ADAMTSL1 (ADAMTS-like protein 1) in Homo sapiens [Q8N6G6]

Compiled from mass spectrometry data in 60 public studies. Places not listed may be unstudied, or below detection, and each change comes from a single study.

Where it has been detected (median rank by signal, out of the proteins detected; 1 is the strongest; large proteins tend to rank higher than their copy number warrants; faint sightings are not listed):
soleus muscle — #500 of 5800 (1 study)
midbrain organoids — #580 of 6300 (1 study)
valve interstitial cells — #1200 of 7600 (1 study)
iPSC-derived astrocytes — #1500 of 6900 (2 studies, 900 to 2100)
iPSC-derived cardioids — #1300 of 4600 (1 study)
DKFZ-BT40 cells — #1400 of 5600 (1 study)
BT40 cells — #1300 of 4600 (1 study)
DKFZ-BT66 cells — #1600 of 5700 (1 study)
thoracic aorta — #2300 of 6800 (1 study)
meninges — #1600 of 3100 (1 study)
temporal lobe — #2000 of 3800 (1 study)
adrenal gland — #2700 of 6300 (1 study)
iPSC-derived astrocytes (Homo sapiens with JC polyomavirus) — #3100 of 7600 (1 study)
cardiac organoids — #2700 of 5100 (2 studies, 2500 to 2800)
kidney endothelial cells — #3600 of 8500 (1 study)
astrocytes — #3000 of 5600 (1 study)
cerebral organoids — #3400 of 6800 (2 studies, 1900 to 4900)
dermal fibroblasts — #3300 of 5800 (4 studies, 2500 to 3600)
cardiac endothelial cells — #4000 of 8400 (1 study)
astrocytes (Homo sapiens with Severe acute respiratory syndrome coronavirus 2) — #3300 of 5600 (1 study)
MDA-MB-231 cells — #4400 of 9400 (1 study)
lung endothelial cells — #4300 of 8500 (1 study)
astrocytes (Homo sapiens with Human immunodeficiency virus 1 with Severe acute respiratory syndrome coronavirus 2) — #3500 of 5600 (1 study)
kidney tubulointerstitium — #3900 of 6800 (1 study)
blood outgrowth endothelial cells — #4400 of 8300 (1 study)
hTERT RPE-1 cells — #3800 of 6100 (2 studies, 1900 to 5700)
brain endothelial cells — #4500 of 8500 (1 study)
sperm — #4100 of 6800 (2 studies, 2600 to 5600)
liver endothelial cells — #4800 of 8400 (1 study)
ovarian tumor — #4200 of 6400 (1 study)
HUVEC — #4800 of 7900 (2 studies, 3500 to 6100)
endothelial colony forming cells — #5000 of 8300 (1 study)
foreskin fibroblasts — #5400 of 9000 (1 study)
aortic endothelial cells — #5300 of 8600 (1 study)
embryoid bodies — #5700 of 8900 (1 study)
embryonic stem cells — #5800 of 8900 (1 study)

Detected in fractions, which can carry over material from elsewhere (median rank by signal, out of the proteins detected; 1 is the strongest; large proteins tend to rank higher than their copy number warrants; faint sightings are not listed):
RPE-1 cells, cell-derived extracellular matrix — #35 of 1200 (1 study)
iPSC-derived cardiac fibroblast matrix, decellularized extracellular matrix — #190 of 5700 (1 study)
ASC52telo cells, extracellular vesicles — #330 of 3700 (1 study)
bone marrow mesenchymal stromal cells, culture medium — #250 of 1900 (1 study)
breast fibroblasts, extracellular vesicles — #230 of 1100 (1 study)
pancreatic stellate cells, cell surface — #300 of 1800 (1 study)
bone marrow mesenchymal stem cells, culture medium — #210 of 870 (1 study)
dental pulp stem cells, culture medium — #350 of 2300 (1 study)
T47D cells, mitochondria — #380 of 2100 (1 study)
aorta, heparin cation exchange peak — #370 of 1900 (1 study)
mesenchymal stromal cells, extracellular vesicles — #430 of 2200 (1 study)
myotubes, culture medium — #460 of 2500 (1 study)
pancreatic stellate cells, culture medium — #460 of 2100 (1 study)
WI-26 fibroblasts, culture medium — #460 of 2000 (1 study)
glioblastoma cells, culture medium — #520 of 2400 (1 study)
stem cells from human exfoliated deciduous teeth, culture medium — #590 of 2100 (1 study)
iPSC-derived astrocytes, extracellular vesicles (Homo sapiens with JC polyomavirus) — #770 of 3600 (1 study)
MDA-MB-231 cells, culture medium — #710 of 3000 (1 study)
MDA-MB-231 cells, mitochondria — #610 of 2100 (1 study)
MCF-12F cells, mitochondria — #610 of 2100 (1 study)
iPSC-derived astrocytes, extracellular vesicles — #900 of 3600 (1 study)
iPSC-derived astrocytes, culture medium — #850 of 3100 (1 study)

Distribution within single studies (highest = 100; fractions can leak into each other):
foreskin fibroblasts 100, embryoid bodies 34, embryonic stem cells 30

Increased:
6 Gy irradiation (48 h) vs untreated, in PBRM1 knockout cells [human 1BR3-hTERT immortalized fibroblasts]: 1.8x (n=2)
active MSC-EV preparations vs platelet lysate EV control [extracellular vesicles from conditioned medium of human bone marrow mesenchymal stromal cells vs extracellular vesicles prepared from unconditioned platelet lysate-supplemented culture medium]: 13x (n=3)
ionizing radiation-induced senescence vs proliferating cells [human hTERT RPE-1 retinal pigment epithelial cells]: 3.8x (n=4)
replicative senescence vs proliferative [human IMR90 lung fibroblasts]: 1.6x (n=4)
replicative senescence vs proliferative, both treated with 8 uM Bortezomib for 4 h [human IMR90 lung fibroblasts]: 1.8x (n=4)
10 µM TBBPA vs DMSO (8 days) [in vitro differentiated human SGBS adipocytes]: 2.5x (n=4)
10 µM TCBPA vs DMSO (8 days) [in vitro differentiated human SGBS adipocytes]: 1.9x (n=4)

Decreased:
HIV-1 and SARS-CoV-2 co-infection vs mock [primary human brain astrocytes cultured from healthy cortical tissue]: 1.5x (n=3)
doxycycline-induced anti-PRSS35 shRNA vs anti-PRSS35 shRNA without doxycycline (DMSO) [extracellular matrix purified from cultured human dermal fibroblasts with inducible shRNA, treated with sorbitol]: 1.9x (n=3)
serum starvation (0.01% FBS, 1 day) vs complete medium [proliferative early-passage human IMR90 lung fibroblasts]: quantified only in untreated (n=3)
iPSC 201B7 vs parental dermal fibroblasts [human induced pluripotent stem cells 201B7 vs human dermal fibroblasts HDF1388 in culture]: 3.1x (n=3)
TGF-β1 (72 h) vs untreated [culture medium of human kidney PDGFRβ+ mesenchymal cells]: 1.3x (n=3)
differentiation day 2 (48 h) vs proliferating myoblasts (day -1) [immortalized human KM155C25 skeletal muscle satellite cells]: 1.5x (n=3)
differentiation day 3 (72 h) vs proliferating myoblasts (day -1) [immortalized human KM155C25 skeletal muscle satellite cells]: 1.6x (n=3)
differentiation day 4 (96 h) vs proliferating myoblasts (day -1) [immortalized human KM155C25 skeletal muscle satellite cells]: 1.8x (n=3)
10 µM TBBPS vs DMSO (4 days) [in vitro differentiated human SGBS adipocytes]: 1.6x (n=4)

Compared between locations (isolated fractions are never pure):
anion exchange late peak vs protein extract [guanidine-HCl extracts of thoracic aortic aneurysm tissue from patients]: 5x lower (n=4)
heparin cation exchange peak vs protein extract [guanidine-HCl extracts of thoracic aortic aneurysm tissue from patients]: 4x higher (n=4)
blood outgrowth endothelial cells vs umbilical vein endothelial cells, both untreated [Homo sapiens]: 3.1x higher (n=3)
foreskin fibroblasts vs HS980 embryonic stem cells [Homo sapiens]: 3.3x higher (n=3)

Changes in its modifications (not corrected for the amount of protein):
S976 phosphorylation (Q8N6G6): 2 µM rosiglitazone vs solvent control [differentiated human SGBS adipocytes at day 12]: 8.3x lower (n=4)
S976 phosphorylation (Q8N6G6): differentiated adipocytes (solvent) vs preadipocytes [differentiated human SGBS adipocytes at day 12 vs human SGBS preadipocytes]: 2.1x lower (n=4)
T229 and/or T231 phosphorylation (Q8N6G6): monkeypox virus infection (24 h) vs mock [human foreskin fibroblast HFF-1 cells]: 1.5x higher (n=5)
Y226 and/or T229 and/or T231 phosphorylation (Q8N6G6): CT45 siRNA vs control siRNA, carboplatin [human 59M ovarian cancer cells]: 14x lower (n=4)